## Mbnl2 (Muscleblind-like protein 2), Rattus norvegicus

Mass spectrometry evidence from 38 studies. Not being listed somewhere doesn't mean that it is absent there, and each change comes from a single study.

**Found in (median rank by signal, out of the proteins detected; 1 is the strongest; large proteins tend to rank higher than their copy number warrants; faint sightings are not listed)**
- NR8383 cells	#510 of 6000 (1 study)
- spleen	#440 of 2600 (1 study)
- bone marrow mesenchymal stromal cells	#820 of 7300 (1 study)
- cultured neuronal cells	#890 of 6300 (1 study)
- submandibular gland	#790 of 4700 (1 study)
- frontal cortex	#850 of 4800 (1 study)
- lung	#870 of 3900 (2 studies, 710 to 1000)
- INS-1E cells	#1400 of 10000 (1 study)
- PC12 cells	#920 of 3600 (3 studies, 400 to 1600)
- heart	#1000 of 3300 (4 studies, 590 to 1600)
- skeletal muscle	#1100 of 2600 (2 studies, 870 to 1300)
- cardiomyocytes	#1300 of 3500 (2 studies, 970 to 1600)
- kidney	#1700 of 5100 (5 studies, 1100 to 4400)
- muscle	#930 of 1400 (1 study)
- liver	#1300 of 2600 (5 studies, 840 to 4600)
- brain	#1500 of 2800 (3 studies, 1500 to 3000)
- heart left ventricle	#1700 of 3300 (3 studies, 1600 to 1900)
- oligodendrocyte precursor cells	#1800 of 3400 (1 study)
- INS-1 832/13 cells	#1900 of 3200 (1 study)
- ovary	#1600 of 2300 (1 study)
- INS-1 cells	#2500 of 5000 (1 study)
- spinal cord	#2500 of 4800 (2 studies, 1700 to 3300)
- testis	#2400 of 4200 (2 studies, 1700 to 3100)
- hippocampus	#3400 of 8000 (3 studies, 3400 to 5200)
- cerebellum molecular layer	#2800 of 5100 (1 study)
- nucleus accumbens	#2700 of 4600 (1 study)
- neurointermediate lobe of pituitary	#3600 of 7400 (2 studies, 2800 to 4400)
- prostate	#2600 of 3900 (1 study)
- primitive heart tube	#3800 of 7100 (1 study)

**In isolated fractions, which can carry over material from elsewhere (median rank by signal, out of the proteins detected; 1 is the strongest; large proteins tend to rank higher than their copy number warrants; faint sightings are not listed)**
- INS-1E cells, nucleus	#1600 of 9300 (1 study)
- INS-1E cells, membranes	#1900 of 9300 (1 study)
- INS-1E cells, cytoplasm	#1700 of 6800 (1 study)

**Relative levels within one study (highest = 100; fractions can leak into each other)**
- spleen 100, lung 57, heart 45, skeletal muscle 38, down to testis 13
- lung 100, skeletal muscle 72, kidney 58, testis 22

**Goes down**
- colonic epithelial cells isolated from male Wistar Munich rats; bile acid diet (1% w/w, 10 days) vs control diet: 1.4× (n=5)

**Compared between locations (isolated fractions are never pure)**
- Rattus norvegicus INS-1E cells; cytoplasm vs total lysate: 1.6× lower (n=3)
- Rattus norvegicus INS-1E cells; membrane fraction vs total lysate: 1.9× lower (n=3)
- Rattus norvegicus; lung vs kidney: 1.6× higher (n=4)
- Rattus norvegicus; testis vs liver, both fresh frozen: 2× lower (n=4)
- Rattus norvegicus; testis vs kidney: 2.6× lower (n=4)